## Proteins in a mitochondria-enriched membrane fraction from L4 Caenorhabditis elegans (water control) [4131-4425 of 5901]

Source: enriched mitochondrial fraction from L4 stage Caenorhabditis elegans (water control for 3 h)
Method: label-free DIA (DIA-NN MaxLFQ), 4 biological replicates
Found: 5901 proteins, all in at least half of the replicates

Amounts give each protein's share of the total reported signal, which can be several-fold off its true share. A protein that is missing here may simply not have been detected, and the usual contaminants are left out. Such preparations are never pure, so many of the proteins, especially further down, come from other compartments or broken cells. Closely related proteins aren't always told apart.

| Rank | Id | Protein name | Abundance (ppm) | Detected in |
| --- | --- | --- | --- | --- |
| 4131 | Y57G11C.36 | KH domain-containing protein | 11 | 4/4 |
| 4132 | K11D2.5 |  | 11 | 4/4 |
| 4133 | grk-1 | G protein-coupled receptor kinase 1 | 11 | 4/4 |
| 4134 | B0303.14 | Uncharacterized protein B0303.14 | 11 | 4/4 |
| 4135 | mrck-1 | Serine/threonine-protein kinase mrck-1 | 11 | 4/4 |
| 4136 | Y37E11AM.4 |  | 11 | 4/4 |
| 4137 | F29G6.3b |  | 11 | 3/4 |
| 4138 | C54D1.4 | Aldedh domain-containing protein | 11 | 4/4 |
| 4139 | F32D1.9a | Pre-mRNA 3'-end-processing factor FIP1 | 11 | 4/4 |
| 4140 | H42K12.3 |  | 11 | 4/4 |
| 4141 | F32A6.4a |  | 11 | 4/4 |
| 4142 | cnb-1 | Protein phosphatase 2B regulatory subunit cnb-1 | 11 | 4/4 |
| 4143 | Y39A3CL.1a |  | 10 | 4/4 |
| 4144 | Y71G12B.18a | Methyltransf_21 domain-containing protein | 10 | 4/4 |
| 4145 | rep-1 | Rab proteins geranylgeranyltransferase component A 1 | 10 | 4/4 |
| 4146 | C35A5.2 | Glucuronosyltransferase | 10 | 4/4 |
| 4147 | ptr-18 | Patched-related protein 18 | 10 | 4/4 |
| 4148 | Y37D8A.21 | RRM domain-containing protein | 10 | 4/4 |
| 4149 | Y52B11A.3a | Cytochrome-b5 reductase | 10 | 4/4 |
| 4150 | vps-33.1 | Vacuolar protein sorting-associated protein 33A | 10 | 4/4 |
| 4151 | rsp-7 | Probable splicing factor, arginine/serine-rich 7 | 10 | 4/4 |
| 4152 | Y38C1AA.3a | Isochorismatase domain-containing protein | 10 | 4/4 |
| 4153 | H41C03.1 | CRAL-TRIO domain-containing protein | 10 | 4/4 |
| 4154 | C04F12.5 |  | 10 | 4/4 |
| 4155 | Y67H2A.7a | Peptidase_M3 domain-containing protein | 10 | 4/4 |
| 4156 | T22C1.3 |  | 10 | 4/4 |
| 4157 | F08B6.2 | G protein gamma domain-containing protein | 10 | 2/4 |
| 4158 | moc-3 | Adenylyltransferase and sulfurtransferase MOCS3 | 10 | 4/4 |
| 4159 | T07A9.2 | Probable glutamate--tRNA ligase, mitochondrial | 10 | 3/4 |
| 4160 | Y54E5A.4 |  | 10 | 4/4 |
| 4161 | Y38A10A.7 | N-alpha-acetyltransferase 40 | 10 | 3/4 |
| 4162 | T15B12.1a | Calponin-homology (CH) domain-containing protein | 10 | 4/4 |
| 4163 | cah-3 | Putative carbonic anhydrase 3 | 10 | 3/4 |
| 4164 | rpn-6.2 | Probable 26S proteasome regulatory subunit rpn-6.2 | 10 | 3/4 |
| 4165 | F55C5.7a | PX domain-containing protein | 10 | 4/4 |
| 4166 | ttll-5 | Tubulin polyglutamylase ttll-5 | 10 | 4/4 |
| 4167 | F02E9.10c | WD_REPEATS_REGION domain-containing protein | 10 | 4/4 |
| 4168 | Y116F11B.3 |  | 10 | 4/4 |
| 4169 | W05E10.4b | Trehalase | 10 | 4/4 |
| 4170 | Y55F3AM.11 | Methyltranfer_dom domain-containing protein | 10 | 4/4 |
| 4171 | suro-1 | Putative carboxypeptidase suro-1 | 10 | 4/4 |
| 4172 | F53B3.6 |  | 10 | 4/4 |
| 4173 | T20F5.7 | RING-type domain-containing protein | 10 | 4/4 |
| 4174 | crls-1 | Cardiolipin synthase (CMP-forming) | 10 | 4/4 |
| 4175 | ZK524.4 | Protein kinase domain-containing protein | 10 | 4/4 |
| 4176 | R05D11.9 |  | 10 | 4/4 |
| 4177 | dph-2 | 2-(3-amino-3-carboxypropyl)histidine synthase subunit 2 | 10 | 4/4 |
| 4178 | C35C5.4a |  | 10 | 4/4 |
| 4179 | R09H10.3 | Probable 5-hydroxyisourate hydrolase R09H10.3 | 10 | 4/4 |
| 4180 | F46B6.4 | Hflx-type G domain-containing protein | 10 | 4/4 |
| 4181 | rae-1 | mRNA export factor rae-1 | 10 | 4/4 |
| 4182 | C06G3.2 | Kinesin motor domain-containing protein | 10 | 4/4 |
| 4183 | T27E9.2 | Cytochrome b-c1 complex subunit 6 | 10 | 4/4 |
| 4184 | ZK1055.6b |  | 10 | 4/4 |
| 4185 | D1014.7a | Glycosyltransferase family 92 protein | 10 | 4/4 |
| 4186 | B0495.5 | Uncharacterized protein B0495.5 | 10 | 4/4 |
| 4187 | T22A3.2a | SHSP domain-containing protein | 10 | 3/4 |
| 4188 | C34C6.4 |  | 10 | 4/4 |
| 4189 | F46B6.6a | Tr-type G domain-containing protein | 10 | 4/4 |
| 4190 | C06A6.2a | MADF domain-containing protein | 10 | 4/4 |
| 4191 | ZK1128.1 | Protein arginine methyltransferase NDUFAF7 homolog, mitochondrial | 10 | 4/4 |
| 4192 | tra-3 | Calpain-5 | 10 | 4/4 |
| 4193 | F55G11.4 | CUB_2 domain-containing protein | 10 | 4/4 |
| 4194 | C10C5.6b | Raptor_N domain-containing protein | 10 | 4/4 |
| 4195 | M03E7.5 | Golgi SNAP receptor complex member 2 | 10 | 3/4 |
| 4196 | ced-2 | Cell death abnormality protein 2 | 10 | 4/4 |
| 4197 | kbrl-1 | NF-kappa-B inhibitor-interacting Ras-like protein | 10 | 3/4 |
| 4198 | Y55F3AM.10 | AB hydrolase-1 domain-containing protein | 10 | 4/4 |
| 4199 | smg-1 | Serine/threonine-protein kinase smg-1 | 10 | 4/4 |
| 4200 | unc-26 | Synaptojanin | 10 | 4/4 |
| 4201 | F58E10.4 |  | 10 | 4/4 |
| 4202 | W08G11.1 |  | 10 | 4/4 |
| 4203 | sir-2.2 | NAD-dependent protein deacylase sir-2.2 | 10 | 4/4 |
| 4204 | mdt-4 | Mediator of RNA polymerase II transcription subunit 4 | 10 | 4/4 |
| 4205 | K07C5.2 | Aldo_ket_red domain-containing protein | 10 | 4/4 |
| 4206 | ZK856.13 |  | 10 | 4/4 |
| 4207 | cyp-13B1 | Putative cytochrome P450 cyp-13B1 | 10 | 3/4 |
| 4208 | C16C8.16 | Ubiquitin-like domain-containing protein | 10 | 4/4 |
| 4209 | Y38C1AA.7 |  | 10 | 3/4 |
| 4210 | acox-1.3 | Acyl-coenzyme A oxidase acox-1.3 | 10 | 4/4 |
| 4211 | Y37E11AL.7a | Methionine aminopeptidase | 10 | 4/4 |
| 4212 | sop-3 | Mediator of RNA polymerase II transcription subunit 1.1 | 10 | 4/4 |
| 4213 | F42G9.6b | Lipase_3 domain-containing protein | 10 | 4/4 |
| 4214 | gba-4 | Putative glucosylceramidase 4 | 10 | 4/4 |
| 4215 | daf-16 | Forkhead box protein O | 10 | 4/4 |
| 4216 | C23H4.3 | COesterase domain-containing protein | 10 | 4/4 |
| 4217 | F38A3.1 | Col_cuticle_N domain-containing protein | 9.9 | 3/4 |
| 4218 | C55A6.5 |  | 9.9 | 4/4 |
| 4219 | nhr-49 | Nuclear hormone receptor family member nhr-49 | 9.9 | 4/4 |
| 4220 | vps-34 | Phosphatidylinositol 3-kinase catalytic subunit type 3 | 9.9 | 4/4 |
| 4221 | T24C12.3 | PfkB domain-containing protein | 9.9 | 4/4 |
| 4222 | C06G8.1 | Sugar transporter SWEET1 | 9.9 | 4/4 |
| 4223 | cdk-11.1 | Cyclin-dependent kinase 11.1 | 9.9 | 4/4 |
| 4224 | F41H10.10 | HORMA domain-containing protein | 9.9 | 4/4 |
| 4225 | ifp-1 | Intermediate filament protein ifp-1 | 9.9 | 4/4 |
| 4226 | hum-6 | Unconventional myosin heavy chain 6 | 9.9 | 4/4 |
| 4227 | F27C1.2a | Copper transport protein | 9.9 | 4/4 |
| 4228 | ZK1290.13 |  | 9.9 | 4/4 |
| 4229 | Y45F3A.2 |  | 9.8 | 4/4 |
| 4230 | C47E12.3a | alpha-1,2-Mannosidase | 9.8 | 4/4 |
| 4231 | ZK1025.7 | Glycosyltransferase family 92 protein | 9.8 | 4/4 |
| 4232 | ida-1 | Receptor-type tyrosine-protein phosphatase-like ida-1 | 9.8 | 4/4 |
| 4233 | M116.5 |  | 9.8 | 4/4 |
| 4234 | F40F4.7 | N-acetyltransferase domain-containing protein | 9.8 | 4/4 |
| 4235 | F56C11.2a | SSD domain-containing protein | 9.8 | 4/4 |
| 4236 | Y10G11A.1a | 5'-nucleotidase | 9.8 | 4/4 |
| 4237 | F39B2.3 | PKS_ER domain-containing protein | 9.8 | 4/4 |
| 4238 | T27F6.5a | Proline--tRNA ligase | 9.8 | 4/4 |
| 4239 | T12D8.1 | Histone-lysine N-methyltransferase | 9.7 | 4/4 |
| 4240 | C50D2.8a |  | 9.7 | 4/4 |
| 4241 | pde-2 | Probable 3',5'-cyclic phosphodiesterase pde-2 | 9.7 | 4/4 |
| 4242 | T21B10.4 |  | 9.7 | 4/4 |
| 4243 | K08A8.3a | Rad21_Rec8 domain-containing protein | 9.7 | 4/4 |
| 4244 | frg-1 | Protein FRG1 homolog | 9.7 | 4/4 |
| 4245 | T12D8.3 | Acyl-CoA-binding domain-containing protein 6 | 9.7 | 4/4 |
| 4246 | W05H9.4 |  | 9.7 | 4/4 |
| 4247 | sor-3 | Sop-2-related protein 3 | 9.7 | 4/4 |
| 4248 | F10C2.6 | AA_TRNA_LIGASE_II domain-containing protein | 9.7 | 4/4 |
| 4249 | sun-1 | Sun domain-containing protein 1 | 9.7 | 3/4 |
| 4250 | cyl-1 | Cyclin L homolog cyl-1 | 9.7 | 4/4 |
| 4251 | fbxl-1 | F-box/LRR-repeat protein fbxl-1 | 9.7 | 4/4 |
| 4252 | Y39G10AR.11 |  | 9.7 | 4/4 |
| 4253 | H12D21.7a | Sulfurtransferase | 9.7 | 4/4 |
| 4254 | tin-9.2 | Mitochondrial import inner membrane translocase subunit Tim10B | 9.7 | 4/4 |
| 4255 | snf-6 | Sodium-dependent acetylcholine transporter | 9.7 | 4/4 |
| 4256 | cnt-1 | Arf-GAP with ANK repeat and PH domain-containing protein cnt-1 | 9.7 | 4/4 |
| 4257 | pir-1 | RNA/RNP complex-1-interacting phosphatase homolog | 9.7 | 4/4 |
| 4258 | F22G12.5a | DHR-2 domain-containing protein | 9.7 | 4/4 |
| 4259 | F46H6.2a | Diacylglycerol kinase | 9.7 | 4/4 |
| 4260 | Y61A9LA.11a |  | 9.7 | 4/4 |
| 4261 | Y43F8A.3a |  | 9.7 | 4/4 |
| 4262 | vps-51 | Vacuolar protein sorting-associated protein 51 homolog | 9.7 | 4/4 |
| 4263 | capg-1 | Condensin complex subunit capg-1 | 9.7 | 4/4 |
| 4264 | ndx-8 | Peroxisomal coenzyme A diphosphatase ndx-8 | 9.7 | 4/4 |
| 4265 | ndx-1 | Putative nudix hydrolase 1 | 9.6 | 4/4 |
| 4266 | micu-1 | Calcium uptake protein 1 homolog, mitochondrial | 9.6 | 4/4 |
| 4267 | C01F6.8b | Methylosome subunit pICln | 9.6 | 4/4 |
| 4268 | knl-1 | Outer kinetochore KNL1 complex subunit knl-1 | 9.6 | 4/4 |
| 4269 | T26A8.1 |  | 9.6 | 4/4 |
| 4270 | mlk-1 | Mitogen-activated protein kinase kinase kinase mlk-1 | 9.6 | 4/4 |
| 4271 | Y40B1B.8 |  | 9.6 | 4/4 |
| 4272 | R01H10.7 |  | 9.6 | 3/4 |
| 4273 | W05H12.1 |  | 9.6 | 3/4 |
| 4274 | pgp-1 | Multidrug resistance protein pgp-1 | 9.6 | 4/4 |
| 4275 | nemp-1 | Nuclear envelope integral membrane protein | 9.6 | 4/4 |
| 4276 | rft-2 | Riboflavin transporter rft-2 | 9.6 | 4/4 |
| 4277 | C25H3.3 | 4HBT domain-containing protein | 9.6 | 4/4 |
| 4278 | F37B12.3 | Ditrans,polycis-polyprenyl diphosphate synthase ((2E,6E)-farnesyldiphosphate specific) | 9.6 | 4/4 |
| 4279 | vhp-1 | Tyrosine-protein phosphatase vhp-1 | 9.6 | 4/4 |
| 4280 | F52E4.5 |  | 9.6 | 4/4 |
| 4281 | F08H9.6 |  | 9.6 | 4/4 |
| 4282 | coa-7 | Cytochrome c oxidase assembly factor 7 homolog | 9.5 | 4/4 |
| 4283 | C44E4.5 | NudC domain-containing protein 1 | 9.5 | 4/4 |
| 4284 | Y38F2AR.12a | Hydantoinase_B domain-containing protein | 9.5 | 4/4 |
| 4285 | F56E3.3a | Kinesin motor domain-containing protein | 9.5 | 4/4 |
| 4286 | T08B1.4b | Lipase_3 domain-containing protein | 9.5 | 3/4 |
| 4287 | ulp-1 | Sentrin-specific protease | 9.5 | 4/4 |
| 4288 | M03A1.7 | DB domain-containing protein | 9.5 | 4/4 |
| 4289 | Y18H1A.4 |  | 9.5 | 4/4 |
| 4290 | W01C8.5a | DM13 domain-containing protein | 9.5 | 4/4 |
| 4291 | ZK1128.4 | General transcription factor IIH subunit 3 | 9.5 | 4/4 |
| 4292 | H20J04.9 | Methyltransf_11 domain-containing protein | 9.5 | 4/4 |
| 4293 | ubc-25 | Ubiquitin-conjugating enzyme E2 25 | 9.4 | 4/4 |
| 4294 | smu-2 | Smu-2 suppressor of mec-8 and unc-52 protein | 9.4 | 4/4 |
| 4295 | T08G11.4a | Trimethylguanosine synthase | 9.4 | 4/4 |
| 4296 | let-4 | Leucine-rich repeat-containing protein let-4 | 9.4 | 4/4 |
| 4297 | F25G6.9 | Signal recognition particle 14 kDa protein | 9.4 | 4/4 |
| 4298 | pcbd-1 | Putative pterin-4-alpha-carbinolamine dehydratase | 9.4 | 4/4 |
| 4299 | C08B6.8 | Probable oligoribonuclease | 9.4 | 3/4 |
| 4300 | unc-40 | Netrin receptor unc-40 | 9.4 | 4/4 |
| 4301 | K10C3.4a | Transmembrane protein 98 | 9.4 | 4/4 |
| 4302 | clpp-1 | ATP-dependent Clp protease proteolytic subunit 1, mitochondrial | 9.4 | 4/4 |
| 4303 | C47A10.1 |  | 9.4 | 4/4 |
| 4304 | C06H5.1 | F-box domain-containing protein | 9.4 | 4/4 |
| 4305 | B0205.10 | Uncharacterized protein | 9.4 | 4/4 |
| 4306 | grp-1 | GTP exchange factor for ARFs 1 | 9.3 | 4/4 |
| 4307 | F45G2.10 | MIP18 family protein F45G2.10 | 9.3 | 4/4 |
| 4308 | F32H2.10 |  | 9.3 | 4/4 |
| 4309 | cpna-1 | Copine family protein 1 | 9.3 | 4/4 |
| 4310 | C13B4.1a | Cytochrome b561 domain-containing protein | 9.3 | 4/4 |
| 4311 | D1007.4 |  | 9.3 | 2/4 |
| 4312 | Y48B6A.13 | Diphosphomevalonate decarboxylase | 9.3 | 4/4 |
| 4313 | T24H10.6 | Dynein light chain roadblock | 9.3 | 4/4 |
| 4314 | acl-12 | Putative 1-acyl-sn-glycerol-3-phosphate acyltransferase acl-12 | 9.3 | 4/4 |
| 4315 | R08B4.1 |  | 9.3 | 4/4 |
| 4316 | atx-3 | Ataxin-3 homolog | 9.3 | 3/4 |
| 4317 | T09F3.2 |  | 9.3 | 4/4 |
| 4318 | Y71H2B.5 |  | 9.3 | 4/4 |
| 4319 | C06G8.3b |  | 9.2 | 4/4 |
| 4320 | F13G3.7a |  | 9.2 | 4/4 |
| 4321 | div-1 | DNA polymerase alpha subunit B | 9.2 | 4/4 |
| 4322 | F49E8.7a |  | 9.2 | 4/4 |
| 4323 | C06B3.6 |  | 9.2 | 4/4 |
| 4324 | ZK973.3 | PPM-type phosphatase domain-containing protein | 9.2 | 4/4 |
| 4325 | C47D12.2 | Dymeclin | 9.2 | 4/4 |
| 4326 | wnk-1 | Serine/threonine-protein kinase WNK | 9.2 | 4/4 |
| 4327 | let-23 | Receptor tyrosine-protein kinase let-23 | 9.2 | 4/4 |
| 4328 | rig-3 | Neuronal immunoglobulin domain-containing protein rig-3 | 9.2 | 4/4 |
| 4329 | ZK632.4 | Probable mannose-6-phosphate isomerase | 9.2 | 4/4 |
| 4330 | T10G3.3 |  | 9.2 | 4/4 |
| 4331 | T12F5.5a | HTH La-type RNA-binding domain-containing protein | 9.2 | 4/4 |
| 4332 | hsp-16.48 | Heat shock protein Hsp-16.48/Hsp-16.49 | 9.2 | 3/4 |
| 4333 | Y71G12B.17 |  | 9.2 | 4/4 |
| 4334 | ttyh-1 | Protein tweety homolog 1 | 9.2 | 4/4 |
| 4335 | H06H21.8b | CHK domain-containing protein | 9.2 | 4/4 |
| 4336 | Y69E1A.5 |  | 9.2 | 4/4 |
| 4337 | Y41D4A.6a | Glutamyl-tRNA(Gln) amidotransferase subunit A, mitochondrial | 9.2 | 4/4 |
| 4338 | R09A1.3 |  | 9.2 | 4/4 |
| 4339 | zyg-12 | Zygote defective protein 12 | 9.2 | 4/4 |
| 4340 | cec-3 | Chromo domain-containing protein cec-3 | 9.2 | 4/4 |
| 4341 | Y73B6BL.4 | PNPLA domain-containing protein | 9.2 | 4/4 |
| 4342 | F38A5.7 |  | 9.2 | 4/4 |
| 4343 | sup-17 | Disintegrin and metalloproteinase domain-containing protein 10 homolog | 9.2 | 4/4 |
| 4344 | C27A12.9 | GPI ethanolamine phosphate transferase 3 | 9.1 | 4/4 |
| 4345 | bre-3 | Beta-1,4-mannosyltransferase bre-3 | 9.1 | 4/4 |
| 4346 | F58H1.8 |  | 9.1 | 4/4 |
| 4347 | F08B12.1 |  | 9.1 | 4/4 |
| 4348 | F29C6.1a |  | 9.1 | 4/4 |
| 4349 | T01G1.2 |  | 9.1 | 4/4 |
| 4350 | T26E3.4 | RWD domain-containing protein | 9.1 | 3/4 |
| 4351 | sma-6 | Serine/threonine-protein kinase receptor sma-6 | 9.1 | 4/4 |
| 4352 | set-26 | Histone-lysine N-methyltransferase set-26 | 9.1 | 4/4 |
| 4353 | F45F2.9 | 5'-deoxynucleotidase HDDC2 | 9.1 | 3/4 |
| 4354 | gbh-1 | Probable gamma-butyrobetaine dioxygenase | 9.1 | 3/4 |
| 4355 | F36D4.5 | Desumoylating isopeptidase 1 homolog | 9.1 | 4/4 |
| 4356 | M01H9.3a |  | 9.1 | 4/4 |
| 4357 | sop-2 | Polycomb protein sop-2 | 9.1 | 4/4 |
| 4358 | K12H6.6a | TLC domain-containing protein | 9.1 | 4/4 |
| 4359 | pch-2 | Putative pachytene checkpoint protein 2 | 9.1 | 4/4 |
| 4360 | Y69A2AR.21 |  | 9.1 | 4/4 |
| 4361 | cwf-19L1 | CWF19-like protein 1 homolog | 9 | 4/4 |
| 4362 | W03A5.6a |  | 9 | 4/4 |
| 4363 | F21C10.10 |  | 9 | 4/4 |
| 4364 | K08E3.6 |  | 9 | 4/4 |
| 4365 | ZC168.3a |  | 9 | 4/4 |
| 4366 | F27D9.2 | MFS domain-containing protein | 9 | 3/4 |
| 4367 | ani-2 | Anillin-like protein 2 | 9 | 4/4 |
| 4368 | Y17G7B.17 |  | 9 | 4/4 |
| 4369 | W07G4.5 |  | 9 | 4/4 |
| 4370 | nhr-47 | Nuclear hormone receptor family member nhr-47 | 9 | 4/4 |
| 4371 | F59D12.2 |  | 9 | 4/4 |
| 4372 | F55D12.1 |  | 9 | 4/4 |
| 4373 | F47D12.9 | Uncharacterized WD repeat-containing protein F47D12.9 | 9 | 4/4 |
| 4374 | tost-1 | Protein tost-1 | 8.9 | 4/4 |
| 4375 | B0280.13 | WH1 domain-containing protein | 8.9 | 4/4 |
| 4376 | R148.5a | PID domain-containing protein | 8.9 | 4/4 |
| 4377 | gon-2 | Transient receptor potential channel | 8.9 | 4/4 |
| 4378 | atg-4.1 | Cysteine protease atg-4.1 | 8.9 | 4/4 |
| 4379 | T16G12.6 | Xpo1 domain-containing protein | 8.9 | 4/4 |
| 4380 | C33A12.3a |  | 8.9 | 4/4 |
| 4381 | F22D6.10 | Col_cuticle_N domain-containing protein | 8.9 | 4/4 |
| 4382 | Y41D4B.7 |  | 8.9 | 4/4 |
| 4383 | kpc-1 | Furin-like protease kpc-1 | 8.9 | 4/4 |
| 4384 | C16A11.2a | Coiled-coil domain-containing protein 93 | 8.9 | 4/4 |
| 4385 | T09B9.4 | Uncharacterized protein T09B9.4 | 8.9 | 4/4 |
| 4386 | C04F12.3 | Death domain-containing protein | 8.9 | 4/4 |
| 4387 | lgg-2 | Protein lgg-2 | 8.9 | 3/4 |
| 4388 | F44B9.2 | Uncharacterized protein F44B9.2 | 8.9 | 4/4 |
| 4389 | C01B10.10 |  | 8.9 | 4/4 |
| 4390 | Y51A2D.10a |  | 8.9 | 4/4 |
| 4391 | F46E10.8 | Ubiquitin carboxyl-terminal hydrolase | 8.9 | 4/4 |
| 4392 | K07E3.2 |  | 8.9 | 4/4 |
| 4393 | dpy-26 | Condensin complex subunit dpy-26 | 8.9 | 4/4 |
| 4394 | K02G10.7a |  | 8.9 | 4/4 |
| 4395 | C55A6.12a | THAP4_heme-bd domain-containing protein | 8.9 | 4/4 |
| 4396 | lin-36 | Protein lin-36 | 8.8 | 4/4 |
| 4397 | F59B2.3 | N-acetylglucosamine-6-phosphate deacetylase | 8.8 | 4/4 |
| 4398 | K12D12.2 |  | 8.8 | 4/4 |
| 4399 | W09G3.7a |  | 8.8 | 4/4 |
| 4400 | R02F11.3b | ZT_dimer domain-containing protein | 8.8 | 4/4 |
| 4401 | C06G1.1a | BPI2 domain-containing protein | 8.8 | 4/4 |
| 4402 | mup-4 | Transmembrane matrix receptor MUP-4 | 8.8 | 4/4 |
| 4403 | C12C8.2a | Cystathionine gamma-lyase | 8.8 | 4/4 |
| 4404 | sto-4 | Stomatin-4 | 8.8 | 4/4 |
| 4405 | atg-18 | Autophagy-related protein 18 | 8.8 | 4/4 |
| 4406 | lact-2 | Beta-lactamase domain-containing protein 2 | 8.8 | 4/4 |
| 4407 | C18E9.5 |  | 8.8 | 4/4 |
| 4408 | F17C11.11a |  | 8.8 | 4/4 |
| 4409 | C30H6.9 |  | 8.8 | 4/4 |
| 4410 | nas-15 | Zinc metalloproteinase nas-15 | 8.8 | 4/4 |
| 4411 | noca-1 | Non-centrosomal microtubule array protein 1 | 8.8 | 4/4 |
| 4412 | Y62E10A.13a | Phosphoserine phosphatase | 8.7 | 4/4 |
| 4413 | Y92H12BL.7 | Rho-GAP domain-containing protein | 8.7 | 4/4 |
| 4414 | gop-1 | Protein CLEC16A homolog | 8.7 | 4/4 |
| 4415 | C46G7.4j | ZM domain-containing protein | 8.7 | 4/4 |
| 4416 | C17D12.1a | Palmitoyltransferase | 8.7 | 4/4 |
| 4417 | nep-11 | Neprilysin-11 | 8.7 | 3/4 |
| 4418 | F37C12.1 | Splicing factor YJU2 | 8.7 | 4/4 |
| 4419 | D2085.6 | Phosphatidylinositol N-acetylglucosaminyltransferase | 8.7 | 2/4 |
| 4420 | F42A10.3 |  | 8.7 | 4/4 |
| 4421 | F23H12.5 |  | 8.7 | 4/4 |
| 4422 | T11G6.5a |  | 8.7 | 4/4 |
| 4423 | Y54H5A.3 | RNA-binding protein 42 | 8.7 | 3/4 |
| 4424 | trpp-8 | Trafficking protein particle complex subunit 8 | 8.7 | 4/4 |
| 4425 | M60.2 | Endoribonuclease | 8.7 | 4/4 |